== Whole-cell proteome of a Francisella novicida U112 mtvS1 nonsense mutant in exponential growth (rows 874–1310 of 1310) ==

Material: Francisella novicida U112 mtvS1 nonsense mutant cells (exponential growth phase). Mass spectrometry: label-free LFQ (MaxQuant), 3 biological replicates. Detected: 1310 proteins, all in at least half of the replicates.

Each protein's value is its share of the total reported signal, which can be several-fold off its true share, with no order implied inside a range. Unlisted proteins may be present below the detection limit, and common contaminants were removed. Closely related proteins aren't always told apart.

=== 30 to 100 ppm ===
Gene name	Protein
ampD	1,6-anhydro-N-acetylmuramyl-L-alanine amidase AmpD
anmK	Anhydro-N-acetylmuramic acid kinase
ansA	asparaginase
aroQ	3-dehydroquinate dehydratase
atpB	ATP synthase subunit a
bamB	Outer membrane protein assembly factor BamB
bamE	Outer membrane protein assembly factor BamE
bglX	beta-N-acetylhexosaminidase
blaA	Beta-lactamase
blc	Outer membrane lipoprotein Blc
capB	Capsule biosynthesis protein CapB
cas12a	CRISPR-associated endonuclease Cas12a
comL	Outer membrane protein assembly factor BamD
cydC	ABC-type transport ATP-binding protein CydC
cydD	ABC-type transport ATP-binding protein CydD
dapD	Tetrahydrodipicolinate succinylase subunit
dnaE	DNA polymerase III subunit alpha
dnaQ	DNA polymerase III subunit epsilon
dusA	tRNA-dihydrouridine(20/20a) synthase
fadA	acetyl-CoA C-acyltransferase
fadE	Acyl-coenzyme A dehydrogenase
fimT	Type II secretion system protein H
folC	tetrahydrofolate synthase
FTN_0004	Aspartate/glutamate transporter
FTN_0017	Phage integrase
FTN_0025	Uncharacterized protein
FTN_0031	Transcriptional regulator, LysR family
FTN_0037	Uncharacterized protein
FTN_0041	Uncharacterized protein
FTN_0045	Uncharacterized protein
FTN_0046	Uncharacterized protein
FTN_0050	Type VI secretion system baseplate subunit TssF
FTN_0052	Uncharacterized protein
FTN_0058	beta-fructofuranosidase
FTN_0072	LPS fatty acid acyltransferase
FTN_0082	Predicted hydrolase of the HAD superfamily
FTN_0083	Uncharacterized protein
FTN_0084	DNA/RNA helicase
FTN_0086	Metabolite:H+ symporter (MHS) family protein
FTN_0090	Acid phosphatase
FTN_0094	Transcriptional regulator, LysR family
FTN_0095	Nitroreductase
FTN_0130	Glycosyl transferase, group 1
FTN_0133	Ribonuclease II family protein
FTN_0143	Monovalent cation:proton antiporter
FTN_0151	ABC-type nitrate/sulfonate/bicarbonate transport system, ATPase component
FTN_0205	DUF58 domain-containing protein
FTN_0209	TPR repeat protein
FTN_0210	DUF7939 domain-containing protein
FTN_0219	MutT/nudix family protein
FTN_0267	Uncharacterized protein
FTN_0269	C4-dicarboxylate anaerobic carrier
FTN_0274	tRNA threonylcarbamoyladenosine biosynthesis protein TsaE
FTN_0281	DUF4440 domain-containing protein
FTN_0290	Lipoprotein
FTN_0297	Uncharacterized protein
FTN_0300	Glycosyl transferase, group 2
FTN_0313	Acetyltransferase
FTN_0316	Alanine racemase
FTN_0320	Uncharacterized protein
FTN_0324	Uncharacterized protein
FTN_0328	ATP-binding cassette (ABC) superfamily protein
FTN_0338	MutT/nudix family protein
FTN_0344	Aspartate:alanine exchanger (AAE) family protein
FTN_0345	DNA uptake protein, SMF family
FTN_0364	Sensory box protein
FTN_0367	Phage integrase
FTN_0369	Uncharacterized protein
FTN_0381	Uncharacterized protein
FTN_0391	LemA-like protein
FTN_0392	Transcriptional regulator, LysR family
FTN_0393	Uncharacterized protein
FTN_0394	Heavy metal cation transport ATPase
FTN_0395	Transcriptional regulator, ArsR family
FTN_0396	Uncharacterized protein
FTN_0398	Hypothetical membrane protein
FTN_0407	Amino acid transporter (AAT) family protein
FTN_0435	Glutamine amidotransferase, class I
FTN_0437	Hydrolase, HD superfamily
FTN_0450	Uncharacterized protein
FTN_0451	Signal transduction protein with a PAS, a PAC, an EAL and a GGDEF domain
FTN_0452	Uncharacterized protein
FTN_0455	protein-glutamate O-methyltransferase
FTN_0456	Signal transduction protein with a PAS, a PAC, an EAL and a GGDEF domain
FTN_0460	SCP2 domain-containing protein
FTN_0463	Uncharacterized protein
FTN_0482	Uncharacterized protein
FTN_0483	Bifunctional NMN adenylyltransferase/Nudix hydrolase
FTN_0489	NTP pyrophosphohydrolase MazG-like domain-containing protein
FTN_0491	Uncharacterized protein
FTN_0502	ABC transporter, involved in lipoprotein release, permease component
FTN_0509	site-specific DNA-methyltransferase (adenine-specific)
FTN_0511	Shikimate 5-dehydrogenase
FTN_0523	Uncharacterized protein
FTN_0534	Conserved hypothetical membrane protein
FTN_0548	Sulfurtransferase
FTN_0559	Peptidyl-prolyl cis-trans isomerase (PPIase)
FTN_0566	Mechanosensitive ion channel protein
FTN_0567	tRNA synthetase class II (D, K and N)
FTN_0568	BirA-like protein
FTN_0576	DUF2147 domain-containing protein
FTN_0583	Transcriptional regulator, LysR family
FTN_0587	Deoxyguanosinetriphosphate triphosphohydrolase-like protein
FTN_0590	Uncharacterized protein
FTN_0617	ROK family protein
FTN_0649	4Fe-4S ferredoxin, FAD dependent
FTN_0655	Ribosomal RNA small subunit methyltransferase D
FTN_0658	Uncharacterized protein
FTN_0659	Lipopolysaccharide export system permease protein LptF
FTN_0662	Predicted thiamine pyrophosphokinase
FTN_0700	L-Ala-D/L-Glu epimerase
FTN_0703	Type I restriction-modification system, subunit S
FTN_0705	Abortive infection bacteriophage resistance protein
FTN_0707	Type I restriction-modification system, subunit S
FTN_0716	Uncharacterized protein
FTN_0718	Membrane fusion protein
FTN_0722	L-lysine 2,3-aminomutase
FTN_0728	Predicted Co/Zn/Cd cation transporter
FTN_0744	Uncharacterized protein
FTN_0763	Thioesterase superfamily protein
FTN_0779	TolC family protein
FTN_0806	beta-N-acetylhexosaminidase
FTN_0810	ROK family protein
FTN_0817	Uncharacterized protein
FTN_0827	Carbon-nitrogen hydrolase family protein
FTN_0829	Conserved hypothetical membrane protein
FTN_0831	ATP-dependent RNA helicase
FTN_0835	Uncharacterized protein
FTN_0862	PAC domain-containing protein
FTN_0864	Uncharacterized protein
FTN_0866	UPF0301 protein FTN_0866
FTN_0867	Putative pre-16S rRNA nuclease
FTN_0868	Uncharacterized protein
FTN_0872	Small conductance mechanosensitive ion channel (MscS) family protein
FTN_0878	Uncharacterized protein
FTN_0880	Uncharacterized protein
FTN_0889	Transcriptional regulator, cro/C1-type HTH domain
FTN_0890	Uncharacterized protein
FTN_0903	Uncharacterized protein
FTN_0904	Uncharacterized protein
FTN_0918	Uncharacterized protein
FTN_0931	Serine/threonine protein kinase
FTN_0934	Microcin J25-processing protein McjB C-terminal domain-containing protein
FTN_0937	Uncharacterized protein
FTN_0940	Uncharacterized protein
FTN_0944	Uncharacterized protein
FTN_0960	Methylamine utilization protein MauE
FTN_0966	Uncharacterized protein
FTN_0990	D-lactate dehydrogenase (cytochrome)
FTN_1012	Small-conductance mechanosensitive channel
FTN_1024	RmuC family protein
FTN_1036	Uncharacterized protein
FTN_1062	O-methyltransferase family protein
FTN_1071	Uncharacterized protein
FTN_1077	GTP cyclohydrolase 1 type 2 homolog
FTN_1079	Sugar porter (SP) family
FTN_1090	Uncharacterized protein
FTN_1103	Bacterial lipoprotein FTN_1103
FTN_1104	Uncharacterized protein
FTN_1117	ATP binding protein
FTN_1130	Amino acid-polyamine-organocation (APC) superfamily
FTN_1147	Glutamine amidotransferases class-II family protein
FTN_1151	Uncharacterized protein
FTN_1154	Type I restriction-modification system, subunit S
FTN_1155	Type I restriction-modification system, subunit R (Restriction)
FTN_1162	UPF0125 protein FTN_1162
FTN_1169	Peptidase, M20 family
FTN_1170	Uncharacterized protein
FTN_1175	Uncharacterized protein
FTN_1192	Chitin-binding protein
FTN_1217	ATP-binding cassette (ABC) superfamily protein
FTN_1230	Uncharacterized protein
FTN_1235	Uncharacterized protein
FTN_1239	5-formyltetrahydrofolate cyclo-ligase
FTN_1244	Uncharacterized protein
FTN_1252	Choloylglycine hydrolase family protein
FTN_1254	Uncharacterized protein
FTN_1265	Peptidoglycan hydrolase
FTN_1268	Uncharacterized protein
FTN_1269	Uncharacterized protein
FTN_1270	Uncharacterized protein
FTN_1271	Ribosomal RNA small subunit methyltransferase E
FTN_1274	Transcriptional regulator, AraC family
FTN_1277	Outer membrane efflux protein
FTN_1280	Tryptophan repressor binding protein-like flavidoxin
FTN_1297	Uncharacterized protein
FTN_1312	Uncharacterized protein
FTN_1313	Uncharacterized protein
FTN_1314	Uncharacterized protein
FTN_1320	Uncharacterized protein
FTN_1343	MnmC-like methyltransferase domain-containing protein
FTN_1362	Uncharacterized protein
FTN_1369	Uncharacterized protein
FTN_1371	Uncharacterized protein
FTN_1378	Uncharacterized protein
FTN_1413	Replication-associated recombination protein A
FTN_1440	Uncharacterized protein
FTN_1446	Uncharacterized protein
FTN_1454	NAD/FAD-binding protein
FTN_1459	Short chain dehydrogenase
FTN_1487	Restriction endonuclease
FTN_1488	Prophage maintenance system killer protein (DOC)
FTN_1489	Uncharacterized protein
FTN_1490	Uncharacterized protein
FTN_1495	SAM-dependent methyltransferase
FTN_1500	Uncharacterized protein
FTN_1505	Uncharacterized protein
FTN_1511	Uncharacterized protein
FTN_1516	Uncharacterized protein
FTN_1531	Uncharacterized protein
FTN_1533	Uncharacterized protein
FTN_1534	Uncharacterized protein
FTN_1586	Major facilitator superfamily domain-containing protein 1
FTN_1611	Major facilitator superfamily domain-containing protein 1
FTN_1613	Peptidase, U61 family
FTN_1617	histidine kinase
FTN_1618	Uncharacterized protein
FTN_1628	Transcriptional regulator, LysR family
FTN_1656	Uncharacterized protein
FTN_1665	Magnesium chelatase
FTN_1697	Galactose mutarotase
FTN_1701	Glutamate decarboxylase
FTN_1709	Amino acid-polyamine-organocation (APC) superfamily protein
FTN_1713	Uncharacterized protein
FTN_1736	Uncharacterized protein
FTN_1751	Uncharacterized protein
FTN_1753	Rieske (2Fe-2S) domain protein
FTN_1760	Zinc-binding alcohol dehydrogenase
FTN_1771	Integron-associated effector binding protein domain-containing protein
FTN_1773	Nitrile hydratase alpha/Thiocyanate hydrolase gamma domain-containing protein
FTN_1774	Uncharacterized protein
FTN_1775	Nuclear transport factor 2 family protein
ftsB	Cell division protein FtsB
ftsI	Peptidoglycan D,D-transpeptidase FtsI
ftsQ	Cell division protein FtsQ
fumC	Fumarate hydratase class II
galP1	Galactose-proton symporter, major facilitator superfamily (MFS) transport protein
ggt	Glutathione hydrolase proenzyme
glgX	pullulanase
gloB	Hydroxyacylglutathione hydrolase
glpT	Glycerol-3-phosphate transporter
gph	Phosphoglycolate phosphatase
hemD	Uroporphyrinogen-III synthase
hemG	Protoporphyrinogen oxidase
hemN	Heme chaperone HemW
holA	DNA polymerase III, delta subunit
holC	DNA polymerase III, chi subunit
hrpA	HrpA-like helicase
hslR	Heat shock protein 15
iscS	Cysteine desulfurase
ispD	2-C-methyl-D-erythritol 4-phosphate cytidylyltransferase
ispE	4-diphosphocytidyl-2-C-methyl-D-erythritol kinase
kdoH1	BNR/Asp-box repeat protein
kdpD	histidine kinase
kdpE	Two-component response regulator
kpsC	Capsule polysaccharide export protein KpsC
lnt	Apolipoprotein N-acyltransferase
lpcC	Glycosyl transferase, group 1
lpxB	Lipid-A-disaccharide synthase
lpxE	undecaprenyl-diphosphate phosphatase
lpxH	UDP-2,3-diacylglucosamine hydrolase
lpxK	Tetraacyldisaccharide 4'-kinase
lysA	Diaminopimelate decarboxylase
lysP	Lysine:H+ symporter
malQ	4-alpha-glucanotransferase
manB	Phosphomannomutase
manC	mannose-1-phosphate guanylyltransferase
mfd	Transcription-repair-coupling factor
miaA	tRNA dimethylallyltransferase
mltA	Membrane-bound lytic murein transglycosylase A
murB	UDP-N-acetylenolpyruvoylglucosamine reductase
murC	UDP-N-acetylmuramate--L-alanine ligase
murE	UDP-N-acetylmuramyl-tripeptide synthetase
murF	UDP-N-acetylmuramoyl-tripeptide--D-alanyl-D-alanine ligase
murG	UDP-N-acetylglucosamine--N-acetylmuramyl-(pentapeptide) pyrophosphoryl-undecaprenol N-acetylglucosamine transferase
murI	Glutamate racemase
murQ	N-acetylmuramic acid 6-phosphate etherase
nadB	L-aspartate oxidase
naoX	Uncharacterized NAD(FAD)-dependent dehydrogenase
nth	Endonuclease III
oppA	ABC-type oligopeptide transport system, periplasmic component
pdpC	Uncharacterized protein
phnA	Phosphonoacetate hydrolase
phrB	Deoxyribodipyrimidine photolyase
pilB	Type IV pili ATPase
pilC	Type IV pili polytopic inner membrane protein
pilN	Type IV pili associated protein
pilO	Type IV pili glycosylation protein
pilP	Type IV pili periplasmic component
prmA	Ribosomal protein L11 methyltransferase
pth	Peptidyl-tRNA hydrolase
ptsN	PEP-dependent sugar phosphotransferase system (PTS), enzyme IIA
purN	Phosphoribosylglycinamide formyltransferase
pyrD	Dihydroorotate oxidase
queA	S-adenosylmethionine:tRNA ribosyltransferase-isomerase
radA	DNA repair protein RadA
recG	ATP-dependent DNA helicase RecG
recJ	Single-stranded-DNA-specific exonuclease RecJ
recN	DNA repair protein RecN
recX	Regulatory protein RecX
relA	GTP pyrophosphokinase
rep	ATP-dependent DNA helicase Rep
rhtB	Homoserine/threonine efflux family protein
ribC	riboflavin synthase
ribD	Riboflavin biosynthesis protein RibD
rimK	Glutathione synthase/ribosomal protein S6 modification enzyme
rlmH	Ribosomal RNA large subunit methyltransferase H
rluC	Pseudouridine synthase
rluD	Pseudouridine synthase
rnc	Ribonuclease 3
rnhA	Ribonuclease H
rnhB	Ribonuclease HII
rnpA	ribonuclease P protein component
rpoH	RNA polymerase sigma factor RpoH
rsgA	Small ribosomal subunit biogenesis GTPase RsgA
rsmI	Ribosomal RNA small subunit methyltransferase I
ruvA	Holliday junction branch migration complex subunit RuvA
selO	Protein adenylyltransferase SelO
serB	phosphoserine phosphatase
sodC	Superoxide dismutase
spoU	rRNA methyltransferase
sun	16S rRNA (cytosine(967)-C(5))-methyltransferase
tadA	tRNA-specific adenosine deaminase
tilS	tRNA(Ile)-lysidine synthase
tolA	Group A colicin translocation tolA protein
tpm	Thiopurine S-methyltransferase
trmD	tRNA (guanine-N(1)-)-methyltransferase
trmJ	tRNA (cytidine/uridine-2-O-)-methyltransferase TrmJ
trpD	Anthranilate phosphoribosyltransferase
truA	tRNA pseudouridine synthase A
truB	tRNA pseudouridine synthase B
tyrA	Prephenate dehydrogenase
ubiB	2-octaprenylphenol hydroxylase
ubiH	2-octaprenyl-6-methoxyphenyl hydroxylase
udp	Uridine phosphorylase
ung	Uracil-DNA glycosylase
uvrC	UvrABC system protein C
uvrD	DNA 3-5 helicase
vanY	D-alanyl-D-alanine carboxypeptidase
wbtA	dTDP-glucose 4,6-dehydratase
wbtD	Glycosyl transferase, group 1
wbtG	Glycosyl transferase, group 1
wbtN	Glycosyl transferase, group 1
wbtO	Transferase
wzb	protein-tyrosine-phosphatase
xerC	Tyrosine recombinase XerC
xerD	Tyrosine recombinase XerD
xthA	Exodeoxyribonuclease III
yqhD	Fe-dependent alcohol dehydrogenase

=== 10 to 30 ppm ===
Gene	Protein
ampG	Peptide-acetyl-coenzyme A transporter (PAT) family protein
ansB	Periplasmic L-asparaginase II
asnB	asparagine synthase (glutamine-hydrolyzing)
cca	CCA-adding enzyme
cls	cardiolipin synthase
corA	Divalent inorganic cation transporter
crcB	Fluoride-specific ion channel FluC
eriC	Cl-:H+ antiporter
fadD	Long-chain-fatty-acid--CoA ligase
FTN_0016	Uncharacterized protein
FTN_0027	Uncharacterized protein
FTN_0067	Uncharacterized protein
FTN_0101	Transcriptional regulator, LysR family
FTN_0140	ABC-type anion transport system, duplicated permease component
FTN_0153	RimI-like acetyltransferase
FTN_0175	Uncharacterized protein
FTN_0207	von Willebrand factor type A domain protein
FTN_0208	Hypothetical membrane protein with von Willebrand factor type A domain
FTN_0306	Pilus assembly protein
FTN_0307	Pilus assembly protein
FTN_0308	Uncharacterized protein
FTN_0342	Permease
FTN_0359	Short-chain alcohol dehydrogenase-like dehydrogenase
FTN_0362	Deoxyribodipyrimidine photolyase-related protein
FTN_0370	Uncharacterized protein
FTN_0389	Type IV pili, pilus assembly protein
FTN_0581	Phospholipase D family protein
FTN_0599	Gamma-glutamylcyclotransferase
FTN_0670	Uncharacterized protein
FTN_0701	Uncharacterized protein
FTN_0709	Uncharacterized protein
FTN_0721	Uncharacterized protein
FTN_0735	Mg-dependent DNase
FTN_0761	Radical SAM family protein
FTN_0776	DNA 3-5 helicase
FTN_0785	Isochorismatase family protein
FTN_0801	Transcriptional regulator, ArsR family
FTN_0822	Para-aminobenzoate synthase component I
FTN_0875	Metabolite:H+ symporter (MHS) family
FTN_0881	Fe2+/Zn2+ uptake regulator protein
FTN_0929	Uncharacterized protein
FTN_0932	ABC transporter, ATP-binding protein
FTN_0939	Uncharacterized protein
FTN_0954	Histidine acid phosphatase
FTN_0987	tRNA-dihydrouridine synthase
FTN_1006	Transporter-associated protein, HlyC/CorC family
FTN_1129	Major facilitator superfamily (MFS) transport protein
FTN_1134	Uncharacterized protein
FTN_1160	VacJ like lipoprotein
FTN_1161	Uncharacterized protein
FTN_1212	Glycosyl transferase, group 1
FTN_1218	Glycosyl transferase, group 1
FTN_1257	Uncharacterized protein
FTN_1260	Hypothetical membrane protein
FTN_1300	Transcriptional regulator, LysR family
FTN_1318	Uncharacterized protein
FTN_1363	Prophage repressor protein
FTN_1387	Uncharacterized protein
FTN_1388	Oxidoreductase
FTN_1392	Rhodanese-related sulfurtransferase
FTN_1393	Transcriptional regulator, ArsR family
FTN_1455	Uncharacterized protein
FTN_1506	Pilus assembly protein
FTN_1580	DNA helicase
FTN_1616	N-formylglutamate amidohydrolase
FTN_1685	Bcr/CflA family efflux transporter
FTN_1732	Mg-dependent DNase
hemK	Release factor glutamine methyltransferase
holB	DNA polymerase III subunit delta
mutT	8-oxo-dGTP diphosphatase
nnrD	Bifunctional NAD(P)H-hydrate repair enzyme
nudH	RNA pyrophosphohydrolase
nuoH	NADH-quinone oxidoreductase subunit H
plsC	1-acylglycerol-3-phosphate acyltransferase
priA	Primosomal protein N
pyrB	aspartate carbamoyltransferase
queG	Epoxyqueuosine reductase
recB	RecBCD enzyme subunit RecB
recC	RecBCD enzyme subunit RecC
ruvC	Crossover junction endodeoxyribonuclease RuvC
tag	3-methyladenine DNA glycosylase
tdk	Thymidine kinase
xseA	Exodeoxyribonuclease 7 large subunit

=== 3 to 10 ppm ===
Gene name	Protein name
cysC	Adenylyl-sulfate kinase
FTN_0596	Uncharacterized protein
FTN_1457	Uncharacterized protein
recD	RecBCD enzyme subunit RecD
ubiF	2-octaprenyl-3-methyl-6-methoxy-1,4-benzoquinol hydroxylase